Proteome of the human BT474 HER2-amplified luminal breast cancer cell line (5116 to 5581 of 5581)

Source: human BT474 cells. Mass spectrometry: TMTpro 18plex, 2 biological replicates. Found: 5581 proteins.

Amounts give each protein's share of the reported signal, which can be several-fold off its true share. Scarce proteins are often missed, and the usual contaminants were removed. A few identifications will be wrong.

Transcriptional enhancer factor TEF-5 (TEAD3): 23 ppm; F-box/WD repeat-containing protein 2 (FBXW2): 23 ppm; Zinc finger protein 592 (ZNF592): 23 ppm; FK506-binding protein-like (FKBPL): 23 ppm; rRNA N(6)-adenosine-methyltransferase METTL5 (METTL5): 23 ppm; Protein MIS12 homolog (MIS12): 23 ppm; Mediator of RNA polymerase II transcription subunit 22 (MED22): 23 ppm; Metal transporter CNNM3 (CNNM3): 23 ppm; Peroxisomal membrane protein 11A (PEX11A): 23 ppm; Phosphatidylinositol 4,5-bisphosphate 3-kinase catalytic subunit beta isoform (PIK3CB): 23 ppm; RNA-binding protein NOB1 (NOB1): 23 ppm; Endoplasmic reticulum aminopeptidase 2 (ERAP2): 23 ppm; Guanine nucleotide exchange factor MSS4 (RABIF): 23 ppm; Polyisoprenoid diphosphate/phosphate phosphohydrolase PLPP6 (PLPP6): 23 ppm; ADP-ribosylation factor-like protein 8A (ARL8A): 23 ppm; Phosphatidate cytidylyltransferase, mitochondrial (TAMM41): 23 ppm; CDKN2AIP N-terminal-like protein (CDKN2AIPNL): 23 ppm; Ubiquitin-conjugating enzyme E2 A (UBE2A): 23 ppm; SAGA-associated factor 29 (SGF29): 23 ppm; AP-2 complex subunit sigma (AP2S1): 23 ppm; B-cell lymphoma/leukemia 10 (BCL10): 23 ppm; E3 ubiquitin-protein ligase TRAF7 (TRAF7): 23 ppm; SCL-interrupting locus protein (STIL): 23 ppm; Protein kish-A (TMEM167A): 23 ppm; RNA-binding protein FUS (FUS): 23 ppm; Na(+)/H(+) exchange regulatory cofactor NHE-RF2 (NHERF2): 23 ppm; Ankyrin repeat and BTB/POZ domain-containing protein 2 (ABTB2): 23 ppm; Phospholipid-transporting ATPase IG (ATP11C): 23 ppm.
Progesterone-induced-blocking factor 1 (PIBF1): 23 ppm; Histone-lysine N-methyltransferase ASH1L (ASH1L): 23 ppm; Exosome complex component RRP43 (EXOSC8): 23 ppm; Trimethylguanosine synthase (TGS1): 23 ppm; Translation factor GUF1, mitochondrial (GUF1): 23 ppm; Neutral alpha-glucosidase C (GANC): 22 ppm; DmX-like protein 2 (DMXL2): 22 ppm; Synaptotagmin-like protein 1 (SYTL1): 22 ppm; Immediate early response 3-interacting protein 1 (IER3IP1): 22 ppm; DNA (cytosine-5)-methyltransferase 3A (DNMT3A): 22 ppm; Gamma-aminobutyric acid receptor-associated protein (GABARAP): 22 ppm; Zinc finger MYND domain-containing protein 11 (ZMYND11): 22 ppm; Ubiquitin-conjugating enzyme E2 variant 1 (UBE2V1): 22 ppm; YEATS domain-containing protein 2 (YEATS2): 22 ppm; Secretory carrier-associated membrane protein 3 (SCAMP3): 22 ppm; Protein ENL (MLLT1): 22 ppm; COUP transcription factor 2 (NR2F2): 22 ppm; Pre-mRNA-splicing factor 38B (PRPF38B): 22 ppm; Ubiquitin-conjugating enzyme E2 D3 (UBE2D3): 22 ppm; Zinc finger CCCH-type antiviral protein 1-like (ZC3HAV1L): 22 ppm; Pyrin and HIN domain-containing protein 1 (PYHIN1): 22 ppm; Mitogen-activated protein kinase kinase kinase kinase 4 (MAP4K4): 22 ppm; Cytospin-B (SPECC1): 22 ppm; Rho guanine nucleotide exchange factor 26 (ARHGEF26): 22 ppm; Tetraspanin-14 (TSPAN14): 22 ppm; DALR anticodon-binding domain-containing protein 3 (DALRD3): 22 ppm; ER membrane protein complex subunit 5 (MMGT1): 22 ppm; CXXC-type zinc finger protein 1 (CXXC1): 22 ppm.
Fibronectin type-III domain-containing protein 3A (FNDC3A): 22 ppm; Kinetochore-associated protein DSN1 homolog (DSN1): 22 ppm; Glutathione S-transferase Mu 4 (GSTM4): 22 ppm; Pro-cathepsin H (CTSH): 22 ppm; Nucleolar protein 8 (NOL8): 22 ppm; Syntaxin-6 (STX6): 22 ppm; Inactive tyrosine-protein kinase PEAK1 (PEAK1): 22 ppm; Charged multivesicular body protein 5 (CHMP5): 22 ppm; TNFAIP3-interacting protein 1 (TNIP1): 22 ppm; SHC SH2 domain-binding protein 1 (SHCBP1): 22 ppm; Protein strawberry notch homolog 2 (SBNO2): 22 ppm; Ubiquitin-like modifier-activating enzyme 7 (UBA7): 22 ppm; Dedicator of cytokinesis protein 10 (DOCK10): 22 ppm; 5-formyltetrahydrofolate cyclo-ligase (MTHFS): 22 ppm; Neural cell adhesion molecule L1 (L1CAM): 22 ppm; Ras-related C3 botulinum toxin substrate 2 (RAC2): 22 ppm; Coiled-coil domain-containing protein 186 (CCDC186): 22 ppm; Phospholipid hydroperoxide glutathione peroxidase GPX4 (GPX4): 22 ppm; Vesicle-associated membrane protein 2 (VAMP2): 22 ppm; Synaptosomal-associated protein 29 (SNAP29): 22 ppm; A-kinase anchor protein 11 (AKAP11): 22 ppm; FERM domain-containing protein 6 (FRMD6): 21 ppm; Synaptojanin-1 (SYNJ1): 21 ppm; UPF0449 protein C19orf25 (C19orf25): 21 ppm; Mitochondrial inner membrane protein Mpv17 (MPV17): 21 ppm; Reticulon-3 (RTN3): 21 ppm; Protein lin-7 homolog C (LIN7C): 21 ppm; Zinc finger protein 346 (ZNF346): 21 ppm.
Arginine/serine-rich protein PNISR (PNISR): 21 ppm; Involucrin (IVL): 21 ppm; Myosin light chain 6B (MYL6B): 21 ppm; TBC1 domain family member 8B (TBC1D8B): 21 ppm; Geminin (GMNN): 21 ppm; GH3 domain-containing protein (GHDC): 21 ppm; EF-hand calcium-binding domain-containing protein 14 (EFCAB14): 21 ppm; Transmembrane ascorbate-dependent reductase CYB561 (CYB561): 21 ppm; GON-4-like protein (GON4L): 21 ppm; Retinoic acid-induced protein 1 (RAI1): 21 ppm; Endoplasmic reticulum protein SC65 (P3H4): 21 ppm; Partitioning defective 6 homolog beta (PARD6B): 21 ppm; Transcription initiation factor TFIID subunit 9 (TAF9): 21 ppm; Protein FAM107B (FAM107B): 21 ppm; Caspase-4 (CASP4): 21 ppm; Cytoskeleton-associated protein 2-like (CKAP2L): 21 ppm; LysM and putative peptidoglycan-binding domain-containing protein 2 (LYSMD2): 21 ppm; Neurobeachin-like protein 1 (NBEAL1): 21 ppm; E3 ubiquitin-protein transferase RMND5B (RMND5B): 21 ppm; Ubiquitin carboxyl-terminal hydrolase 11 (USP11): 21 ppm; Intermediate conductance calcium-activated potassium channel protein 4 (KCNN4): 21 ppm; Rab9 effector protein with kelch motifs (RABEPK): 21 ppm; Puratrophin-1 (PLEKHG4): 21 ppm; Myb/SANT-like DNA-binding domain-containing protein 2 (MSANTD2): 21 ppm; Teneurin-3 (TENM3): 21 ppm; Endothelial protein C receptor (PROCR): 20 ppm; Histone acetyltransferase KAT8 (KAT8): 20 ppm; Kinesin-like protein KIF1B (KIF1B): 20 ppm.
SH3 domain-binding glutamic acid-rich-like protein 3 (SH3BGRL3): 20 ppm; Transcription factor AP-2-delta (TFAP2D): 20 ppm; Iroquois-class homeodomain protein IRX-5 (IRX5): 20 ppm; MAP7 domain-containing protein 1 (MAP7D1): 20 ppm; Vacuolar protein sorting-associated protein 26C (VPS26C): 20 ppm; Dolichol-phosphate mannosyltransferase subunit 3 (DPM3): 20 ppm; E3 ubiquitin-protein ligase RNF10 (RNF10): 20 ppm; Cdc42 effector protein 4 (CDC42EP4): 20 ppm; EH domain-containing protein 3 (EHD3): 20 ppm; Splicing factor 3B subunit 4 (SF3B4): 20 ppm; Oxysterol-binding protein-related protein 5 (OSBPL5): 20 ppm; Glucocorticoid modulatory element-binding protein 2 (GMEB2): 20 ppm; Nuclear transcription factor Y subunit gamma (NFYC): 20 ppm; Protein KTI12 homolog (KTI12): 20 ppm; Heparan sulfate 2-O-sulfotransferase 1 (HS2ST1): 20 ppm; BCL2/adenovirus E1B 19 kDa protein-interacting protein 2 (BNIP2): 20 ppm; ATP-dependent DNA helicase Q5 (RECQL5): 20 ppm; Aldo-keto reductase family 1 member C3 (AKR1C3): 20 ppm; POTE ankyrin domain family member J (POTEJ): 20 ppm; V-type proton ATPase 116 kDa subunit a 2 (ATP6V0A2): 20 ppm; tRNA (guanine-N(7)-)-methyltransferase non-catalytic subunit WDR4 (WDR4): 20 ppm; Chromosome transmission fidelity protein 8 homolog (CHTF8): 20 ppm; Mitogen-activated protein kinase kinase kinase kinase 5 (MAP4K5): 20 ppm; UPF0690 protein C1orf52 (C1orf52): 20 ppm; Chromobox protein homolog 2 (CBX2): 20 ppm; Retinoblastoma-like protein 1 (RBL1): 20 ppm; Rab proteins geranylgeranyltransferase component A 1 (CHM): 20 ppm; Homocysteine-responsive endoplasmic reticulum-resident ubiquitin-like domain member 1 protein (HERPUD1): 20 ppm.
Glioma pathogenesis-related protein 1 (GLIPR1): 20 ppm; Chaperone Ric-8B (RIC8B): 20 ppm; Cyclin-dependent kinase 4 inhibitor C (CDKN2C): 20 ppm; Caspase-10 (CASP10): 20 ppm; RNA-binding protein 8A (RBM8A): 20 ppm; E3 ubiquitin-protein ligase Jade-2 (JADE2): 20 ppm; Natural resistance-associated macrophage protein 2 (SLC11A2): 20 ppm; Poly(rC)-binding protein 3 (PCBP3): 20 ppm; FHF complex subunit HOOK-interacting protein 1B (FHIP1B): 20 ppm; Hepatocyte growth factor receptor (MET): 19 ppm; ADP-ribose pyrophosphatase, mitochondrial (NUDT9): 19 ppm; Nuclear receptor subfamily 2 group C member 2 (NR2C2): 19 ppm; Protein FAM241B (FAM241B): 19 ppm; Transmembrane emp24 domain-containing protein 7 (TMED7): 19 ppm; Microtubule-associated protein 1 light chain 3 beta (MAP1LC3B): 19 ppm; Glycylpeptide N-tetradecanoyltransferase 2 (NMT2): 19 ppm; Transducin-like enhancer protein 3 (TLE3): 19 ppm; O-phosphoseryl-tRNA(Sec) selenium transferase (SEPSECS): 19 ppm; Serine/threonine-protein phosphatase 2B catalytic subunit beta isoform (PPP3CB): 19 ppm; Kinesin-like protein KIF20A (KIF20A): 19 ppm; U3 small nucleolar ribonucleoprotein protein IMP3 (IMP3): 19 ppm; DENN domain-containing protein 2D (DENND2D): 19 ppm; NADPH-dependent diflavin oxidoreductase 1 (NDOR1): 19 ppm; F-box only protein 6 (FBXO6): 19 ppm; Adipose-secreted signaling protein (ADISSP): 19 ppm; Heparanase (HPSE): 19 ppm; Segment polarity protein dishevelled homolog DVL-1 (DVL1): 19 ppm; Lysine-specific histone demethylase 2 (KDM1B): 19 ppm.
S phase cyclin A-associated protein in the endoplasmic reticulum (SCAPER): 19 ppm; Polyamine-transporting ATPase 13A3 (ATP13A3): 19 ppm; Mitochondrial intermembrane space import and assembly protein 40 (CHCHD4): 19 ppm; AP-1 complex subunit sigma-2 (AP1S2): 19 ppm; Mitochondrial import inner membrane translocase subunit Tim21 (TIMM21): 19 ppm; Cytokine receptor-like factor 3 (CRLF3): 19 ppm; Katanin p80 WD40 repeat-containing subunit B1 (KATNB1): 19 ppm; RalBP1-associated Eps domain-containing protein 2 (REPS2): 19 ppm; E3 ubiquitin-protein ligase XIAP (XIAP): 19 ppm; CCR4-NOT transcription complex subunit 6-like (CNOT6L): 19 ppm; Phosphofurin acidic cluster sorting protein 2 (PACS2): 19 ppm; Stromal interaction molecule 2 (STIM2): 19 ppm; Coiled-coil domain-containing protein 90B, mitochondrial (CCDC90B): 19 ppm; RING finger protein 145 (RNF145): 19 ppm; Transcription elongation factor A protein 3 (TCEA3): 19 ppm; ATR-interacting protein (ATRIP): 19 ppm; Ragulator complex protein LAMTOR3 (LAMTOR3): 18 ppm; Bis(monoacylglycero)phosphate synthase CLN5 (CLN5): 18 ppm; Cyclin-dependent kinases regulatory subunit 1 (CKS1B): 18 ppm; Syntaxin-binding protein 5 (STXBP5): 18 ppm; Rho GTPase-activating protein 4 (ARHGAP4): 18 ppm; Glutathione S-transferase theta-2B (GSTT2B): 18 ppm; Vinexin (SORBS3): 18 ppm; Small ribosomal subunit protein uS10m (MRPS10): 18 ppm; IQ motif and SEC7 domain-containing protein 1 (IQSEC1): 18 ppm; ER membrane protein complex subunit 2 (EMC2): 18 ppm; Tyrosine-protein kinase FRK (FRK): 18 ppm; 3',5'-cyclic-AMP phosphodiesterase 4D (PDE4D): 18 ppm.
ADP-ribosylation factor-like protein 2-binding protein (ARL2BP): 18 ppm; Parathymosin (PTMS): 18 ppm; Protein CREG1 (CREG1): 18 ppm; Testis-specific Y-encoded-like protein 5 (TSPYL5): 18 ppm; Zinc finger and BTB domain-containing protein 11 (ZBTB11): 18 ppm; Ankyrin repeat domain-containing protein 16 (ANKRD16): 18 ppm; Serine/threonine-protein phosphatase 2A catalytic subunit beta isoform (PPP2CB): 18 ppm; Serine/threonine-protein phosphatase 2A 55 kDa regulatory subunit B delta isoform (PPP2R2D): 18 ppm; Pre-mRNA-splicing factor SLU7 (SLU7): 18 ppm; RAC-gamma serine/threonine-protein kinase (AKT3): 18 ppm; Interleukin-1 receptor accessory protein (IL1RAP): 18 ppm; Phosphatidate cytidylyltransferase 2 (CDS2): 18 ppm; Transcription factor RelB (RELB): 18 ppm; Mitogen-activated protein kinase 12 (MAPK12): 18 ppm; Bromodomain testis-specific protein (BRDT): 18 ppm; Next to BRCA1 gene 1 protein (NBR1): 18 ppm; BRI3-binding protein (BRI3BP): 18 ppm; Atypical kinase COQ8B, mitochondrial (COQ8B): 18 ppm; Cyclic AMP-dependent transcription factor ATF-7 (ATF7): 18 ppm; Mitotic-spindle organizing protein 1 (MZT1): 18 ppm; Tubulin alpha-1A chain (TUBA1A): 18 ppm; Centrosome-associated protein CEP250 (CEP250): 17 ppm; Actin-binding protein WASF1 (WASF1): 17 ppm; Ubiquitin-associated and SH3 domain-containing protein B (UBASH3B): 17 ppm; Cytochrome P450 1A1 (CYP1A1): 17 ppm; Melanoma-associated antigen C2 (MAGEC2): 17 ppm; Nexilin (NEXN): 17 ppm; High mobility group protein 20A (HMG20A): 17 ppm.
CD320 antigen (CD320): 17 ppm; Protocadherin Fat 3 (FAT3): 17 ppm; Anthrax toxin receptor 2 (ANTXR2): 17 ppm; RNA ligase 1 (RLIG1): 17 ppm; RNA-binding protein Musashi homolog 1 (MSI1): 17 ppm; Collagen alpha-1(VIII) chain (COL8A1): 17 ppm; Ataxin-7-like protein 3B (ATXN7L3B): 17 ppm; Zinc fingers and homeoboxes protein 3 (ZHX3): 17 ppm; Numb-like protein (NUMBL): 17 ppm; NOP protein chaperone 1 (NOPCHAP1): 17 ppm; FH1/FH2 domain-containing protein 3 (FHOD3): 17 ppm; Adenylate cyclase type 6 (ADCY6): 17 ppm; Misshapen-like kinase 1 (MINK1): 17 ppm; Microtubule-associated protein tau (MAPT): 17 ppm; NudC domain-containing protein 2 (NUDCD2): 17 ppm; Poly [ADP-ribose] polymerase tankyrase-1 (TNKS): 17 ppm; HLA class I histocompatibility antigen, C alpha chain (HLA-C): 17 ppm; Kinesin-like protein KIFC3 (KIFC3): 17 ppm; Translocon-associated protein subunit gamma (SSR3): 17 ppm; HAUS augmin-like complex subunit 1 (HAUS1): 17 ppm; Emerin (EMD): 17 ppm; Occludin (OCLN): 17 ppm; Choline/ethanolamine transporter FLVCR1 (FLVCR1): 17 ppm; Casein kinase I isoform delta (CSNK1D): 17 ppm; Pseudouridylate synthase RPUSD2 (RPUSD2): 17 ppm; Cilia- and flagella-associated protein 298 (CFAP298): 16 ppm; Ubiquitin-conjugating enzyme E2 E1 (UBE2E1): 16 ppm; Fanconi anemia group G protein (FANCG): 16 ppm.
Acyl-CoA-binding domain-containing protein 7 (ACBD7): 16 ppm; PDZ and LIM domain protein 2 (PDLIM2): 16 ppm; Transmembrane protein 230 (TMEM230): 16 ppm; V-type proton ATPase 116 kDa subunit a 4 (ATP6V0A4): 16 ppm; Katanin p60 ATPase-containing subunit A1 (KATNA1): 16 ppm; HAUS augmin-like complex subunit 3 (HAUS3): 16 ppm; E3 ubiquitin-protein ligase RNF170 (RNF170): 16 ppm; Biorientation of chromosomes in cell division protein 1 (BOD1): 16 ppm; Mitogen-activated protein kinase kinase kinase 11 (MAP3K11): 16 ppm; Glutathione-specific gamma-glutamylcyclotransferase 2 (CHAC2): 16 ppm; Uncharacterized protein C14orf119 (C14orf119): 16 ppm; Cytochrome b (MT-CYB): 16 ppm; Centromere-associated protein E (CENPE): 16 ppm; Zinc finger protein 511 (ZNF511): 16 ppm; Microtubule-associated protein RP/EB family member 2 (MAPRE2): 16 ppm; m7GpppN-mRNA hydrolase (DCP2): 16 ppm; Ankyrin repeat and LEM domain-containing protein 2 (ANKLE2): 16 ppm; Ankyrin-2 (ANK2): 16 ppm; Secretory carrier-associated membrane protein 2 (SCAMP2): 16 ppm; Ras-related protein Rab-23 (RAB23): 16 ppm; Pleckstrin homology-like domain family B member 1 (PHLDB1): 16 ppm; tRNA-splicing endonuclease subunit Sen15 (TSEN15): 16 ppm; GTPase NRas (NRAS): 16 ppm; Kinetochore protein Spc24 (SPC24): 16 ppm; Phosphoribosyltransferase domain-containing protein 1 (PRTFDC1): 16 ppm; Metastasis-associated protein MTA3 (MTA3): 16 ppm; Centrosomal protein of 57 kDa (CEP57): 15 ppm; 5'-AMP-activated protein kinase subunit beta-2 (PRKAB2): 15 ppm.
DNA dC->dU-editing enzyme APOBEC-3C (APOBEC3C): 15 ppm; Formylglycine-generating enzyme (SUMF1): 15 ppm; Vasculin-like protein 1 (GPBP1L1): 15 ppm; Bisphosphoglycerate mutase (BPGM): 15 ppm; Acid sphingomyelinase-like phosphodiesterase 3b (SMPDL3B): 15 ppm; Helicase SRCAP (SRCAP): 15 ppm; Oxysterol-binding protein-related protein 6 (OSBPL6): 15 ppm; Dolichyl-diphosphooligosaccharide--protein glycosyltransferase subunit TUSC3 (TUSC3): 15 ppm; cAMP-dependent protein kinase type I-beta regulatory subunit (PRKAR1B): 15 ppm; Angiomotin-like protein 2 (AMOTL2): 15 ppm; Nuclear receptor 2C2-associated protein (NR2C2AP): 15 ppm; Uroporphyrinogen decarboxylase (UROD): 15 ppm; Esterase OVCA2 (OVCA2): 15 ppm; Phospholipase D2 (PLD2): 15 ppm; Signal transducer and activator of transcription 5B (STAT5B): 15 ppm; Sentrin-specific protease 3 (SENP3): 15 ppm; Calcium load-activated calcium channel (TMCO1): 15 ppm; Choline transporter-like protein 1 (SLC44A1): 15 ppm; DnaJ homolog subfamily B member 4 (DNAJB4): 15 ppm; UPF0488 protein C8orf33 (C8orf33): 15 ppm; Rotatin (RTTN): 15 ppm; Vesicle transport protein GOT1B (GOLT1B): 15 ppm; Centromere protein S (CENPS): 14 ppm; Ceramide synthase 5 (CERS5): 14 ppm; Zinc finger protein 532 (ZNF532): 14 ppm; SR-related and CTD-associated factor 8 (SCAF8): 14 ppm; Ribosomal protein S6 kinase beta-2 (RPS6KB2): 14 ppm; Repressor of RNA polymerase III transcription MAF1 homolog (MAF1): 14 ppm.
Small ubiquitin-related modifier 4 (SUMO4): 14 ppm; E3 ubiquitin-protein ligase TRIM4 (TRIM4): 14 ppm; RNA polymerase II elongation factor ELL (ELL): 14 ppm; Pre-mRNA-processing factor 39 (PRPF39): 14 ppm; E3 ubiquitin-protein ligase TTC3 (TTC3): 14 ppm; F-box/WD repeat-containing protein 11 (FBXW11): 14 ppm; Histone chaperone ASF1A (ASF1A): 14 ppm; Protein FRG1 (FRG1): 14 ppm; AN1-type zinc finger protein 1 (ZFAND1): 14 ppm; Oxysterol-binding protein-related protein 11 (OSBPL11): 14 ppm; Denticleless protein homolog (DTL): 14 ppm; Transmembrane protein 132A (TMEM132A): 14 ppm; Monocarboxylate transporter 1 (SLC16A1): 14 ppm; Cytosolic iron-sulfur assembly component 2B (CIAO2B): 14 ppm; Fos-related antigen 2 (FOSL2): 14 ppm; Tonsoku-like protein (TONSL): 14 ppm; Rab proteins geranylgeranyltransferase component A 2 (CHML): 14 ppm; E3 ubiquitin-protein ligase RLIM (RLIM): 14 ppm; U6 snRNA-associated Sm-like protein LSm1 (LSM1): 14 ppm; Tetratricopeptide repeat protein 7A (TTC7A): 14 ppm; Centromere protein V (CENPV): 14 ppm; Protein tyrosine phosphatase type IVA 2 (PTP4A2): 14 ppm; Exophilin-5 (EXPH5): 14 ppm; Protein C-ets-1 (ETS1): 14 ppm; Zinc finger protein 281 (ZNF281): 13 ppm; Transmembrane protein 208 (TMEM208): 13 ppm; Ras-related protein R-Ras (RRAS): 13 ppm; Thymosin beta-10 (TMSB10): 13 ppm.
Ras-related protein Rab-3D (RAB3D): 13 ppm; Carbohydrate sulfotransferase 14 (CHST14): 13 ppm; Volume-regulated anion channel subunit LRRC8C (LRRC8C): 13 ppm; Peroxisomal biogenesis factor 19 (PEX19): 13 ppm; Sulfiredoxin-1 (SRXN1): 13 ppm; Protein sprouty homolog 4 (SPRY4): 13 ppm; SH3KBP1-binding protein 1 (SHKBP1): 13 ppm; tRNA-splicing endonuclease subunit Sen2 (TSEN2): 13 ppm; Secretory carrier-associated membrane protein 1 (SCAMP1): 13 ppm; Nuclear factor 1 B-type (NFIB): 13 ppm; Protein phosphatase Slingshot homolog 1 (SSH1): 13 ppm; Ribosomal protein eL22-like (RPL22L1): 13 ppm; Phospholipid-transporting ATPase VD (ATP10D): 13 ppm; Spindle and kinetochore-associated protein 3 (SKA3): 13 ppm; Protein kinase C zeta type (PRKCZ): 12 ppm; Ras-related protein Rab-12 (RAB12): 12 ppm; Mesoderm induction early response protein 1 (MIER1): 12 ppm; Equilibrative nucleoside transporter 1 (SLC29A1): 12 ppm; Inositol 1,4,5-trisphosphate receptor-interacting protein (ITPRIP): 12 ppm; RCC1 domain-containing protein 1 (RCCD1): 12 ppm; Ras-related protein Rab-27A (RAB27A): 12 ppm; Striatin-4 (STRN4): 12 ppm; Dual specificity protein kinase CLK3 (CLK3): 12 ppm; Serine/threonine-protein phosphatase 2B catalytic subunit gamma isoform (PPP3CC): 12 ppm; Ubiquitin/ISG15-conjugating enzyme E2 L6 (UBE2L6): 12 ppm; Ribosomal protein eL42-like (RPL36AL): 12 ppm; Dedicator of cytokinesis protein 6 (DOCK6): 11 ppm; RWD domain-containing protein 1 (RWDD1): 11 ppm.
Ubiquitin-conjugating enzyme E2 D2 (UBE2D2): 11 ppm; Protein ABHD13 (ABHD13): 11 ppm; Glucose-6-phosphate exchanger SLC37A4 (SLC37A4): 11 ppm; Transducin-like enhancer protein 1 (TLE1): 11 ppm; Cytoplasmic protein NCK2 (NCK2): 11 ppm; Nucleoplasmin-3 (NPM3): 11 ppm; Echinoderm microtubule-associated protein-like 3 (EML3): 11 ppm; Interferon-related developmental regulator 2 (IFRD2): 11 ppm; Cyclic AMP-dependent transcription factor ATF-1 (ATF1): 11 ppm; Heat shock-related 70 kDa protein 2 (HSPA2): 11 ppm; Kinesin light chain 3 (KLC3): 11 ppm; U2 small nuclear ribonucleoprotein B'' (SNRPB2): 11 ppm; SH3 domain-binding protein 5-like (SH3BP5L): 11 ppm; Small ubiquitin-related modifier 3 (SUMO3): 11 ppm; Serine/threonine-protein kinase PLK1 (PLK1): 11 ppm; La-related protein 1B (LARP1B): 10 ppm; DNA polymerase epsilon subunit 4 (POLE4): 10 ppm; Ephrin type-B receptor 4 (EPHB4): 10 ppm; Dihydropyrimidinase-related protein 3 (DPYSL3): 10 ppm; Zinc finger MIZ domain-containing protein 1 (ZMIZ1): 10 ppm; tRNA (adenine(58)-N(1))-methyltransferase catalytic subunit TRMT61A (TRMT61A): 10 ppm; Oxysterol-binding protein 2 (OSBP2): 10 ppm; Engulfment and cell motility protein 1 (ELMO1): 10 ppm; Solute carrier family 2, facilitated glucose transporter member 6 (SLC2A6): 10 ppm; Serine/threonine-protein kinase 36 (STK36): 9.9 ppm; Transcription factor MafF (MAFF): 9.9 ppm; Ferroptosis suppressor protein 1 (AIFM2): 9.8 ppm; Titin (TTN): 9.8 ppm.
Chromodomain-helicase-DNA-binding protein 9 (CHD9): 9.7 ppm; Adenylosuccinate synthetase isozyme 1 (ADSS1): 9.7 ppm; Protein C10 (C12orf57): 9.7 ppm; Krueppel-like factor 5 (KLF5): 9.6 ppm; 1-acyl-sn-glycerol-3-phosphate acyltransferase epsilon (AGPAT5): 9.6 ppm; Phospholipid-transporting ATPase IH (ATP11A): 9.5 ppm; Cyclin-dependent kinase 11A (CDK11A): 9.5 ppm; Rab11 family-interacting protein 5 (RAB11FIP5): 9.5 ppm; Influenza virus NS1A-binding protein (IVNS1ABP): 9.3 ppm; Interferon-induced protein with tetratricopeptide repeats 3 (IFIT3): 9.3 ppm; Syntaxin-10 (STX10): 9.2 ppm; Zinc finger protein 330 (ZNF330): 9.2 ppm; Coiled-coil domain-containing protein 9B (CCDC9B): 9.2 ppm; Deoxyhypusine hydroxylase (DOHH): 9.1 ppm; Centrosomal protein of 164 kDa (CEP164): 9.1 ppm; ERO1-like protein beta (ERO1B): 8.9 ppm; Phosphatidylinositol 4,5-bisphosphate 3-kinase catalytic subunit delta isoform (PIK3CD): 8.9 ppm; Nucleolar protein 16 (NOP16): 8.8 ppm; Lysine-specific demethylase 9 (RSBN1): 8.7 ppm; Cathepsin Z (CTSZ): 8.7 ppm; Rho-related GTP-binding protein RhoF (RHOF): 8.6 ppm; Ubiquitin-conjugating enzyme E2 E2 (UBE2E2): 8.6 ppm; E3 ubiquitin-protein ligase RING2 (RNF2): 8.5 ppm; Centrosomal protein of 41 kDa (CEP41): 8.5 ppm; Small nuclear ribonucleoprotein Sm D1 (SNRPD1): 8.5 ppm; Plasma membrane calcium-transporting ATPase 3 (ATP2B3): 8.5 ppm; Gasdermin-D (GSDMD): 8.5 ppm; Dysferlin (DYSF): 8.4 ppm.
Torsin-3A (TOR3A): 8.2 ppm; TSC22 domain family protein 1 (TSC22D1): 8 ppm; Liprin-alpha-3 (PPFIA3): 7.9 ppm; Glutaminase liver isoform, mitochondrial (GLS2): 7.9 ppm; F-box/LRR-repeat protein 2 (FBXL2): 7.8 ppm; Sterile alpha motif domain-containing protein 9-like (SAMD9L): 7.8 ppm; RNA-binding motif, single-stranded-interacting protein 1 (RBMS1): 7.8 ppm; Nuclear distribution protein nudE-like 1 (NDEL1): 7.7 ppm; Dystrophin (DMD): 7.6 ppm; Cyclic AMP-dependent transcription factor ATF-2 (ATF2): 7.5 ppm; Kinesin light chain 4 (KLC4): 7.3 ppm; Protein MMP24OS (MMP24OS): 7.3 ppm; DNA topoisomerase I, mitochondrial (TOP1MT): 7.2 ppm; 2-amino-3-ketobutyrate coenzyme A ligase, mitochondrial (GCAT): 7.2 ppm; Cyclin-dependent kinase-like 1 (CDKL1): 7.1 ppm; Guanine nucleotide-binding protein G(i) subunit alpha-3 (GNAI3): 7 ppm; Phosphoglycerate kinase 2 (PGK2): 6.9 ppm; RNA 2'-O-methyltransferase FBLL1 (FBLL1): 6.7 ppm; Kinesin-like protein KIF13A (KIF13A): 6.7 ppm; Histone H3.1t (H3-4): 6.5 ppm; C-Jun-amino-terminal kinase-interacting protein 3 (MAPK8IP3): 6.3 ppm; 2-oxoglutarate dehydrogenase-like, mitochondrial (OGDHL): 6.3 ppm; Homer protein homolog 1 (HOMER1): 6 ppm; Rap guanine nucleotide exchange factor 2 (RAPGEF2): 5.9 ppm; Large ribosomal subunit protein eL42 (RPL36A): 5.9 ppm; Transcription factor YY2 (YY2): 5.9 ppm; Vesicle-associated membrane protein 3 (VAMP3): 5.8 ppm; Reticulon-1 (RTN1): 5.8 ppm.
Cytosolic 10-formyltetrahydrofolate dehydrogenase (ALDH1L1): 5.6 ppm; E3 ubiquitin-protein ligase RING1 (RING1): 5.6 ppm; MAGUK p55 subfamily member 2 (MPP2): 5.4 ppm; Ras GTPase-activating protein 2 (RASA2): 5.3 ppm; HAUS augmin-like complex subunit 8 (HAUS8): 5.2 ppm; Protein numb homolog (NUMB): 5.1 ppm; Solute carrier family 12 member 6 (SLC12A6): 5.1 ppm; Tubulin beta-1 chain (TUBB1): 5.1 ppm; Iroquois-class homeodomain protein IRX-2 (IRX2): 4.8 ppm; TSC22 domain family protein 2 (TSC22D2): 3.9 ppm; cTAGE family member 8 (CTAGE8): 3.7 ppm; Melanoma-associated antigen B2 (MAGEB2): 3.4 ppm; Katanin p60 ATPase-containing subunit A-like 1 (KATNAL1): 3.4 ppm; cTAGE family member 2 (CTAGE1): 3.3 ppm; Aldo-keto reductase family 1 member C1 (AKR1C1): 3.2 ppm; Centromere protein X (CENPX): 2.8 ppm; Tubulin beta-8 chain (TUBB8): 2.1 ppm; Ras-related protein Rab-11A (RAB11A): 1.7 ppm.